Title: Asparagine--tRNA ligase (5568150), Aedes aegypti

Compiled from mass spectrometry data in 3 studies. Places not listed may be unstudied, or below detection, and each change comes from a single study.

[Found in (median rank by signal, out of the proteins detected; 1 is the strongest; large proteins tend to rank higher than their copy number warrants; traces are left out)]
- Aag-2 cells (Aedes aegypti with Chikungunya virus) [no. 270 of 1300 (1 study)]
- Aag-2 cells [no. 310 of 1400 (1 study)]
- midgut [no. 500 of 2900 (1 study)]
- testis (Aedes aegypti with Wolbachia pipientis) [no. 910 of 2400 (1 study)]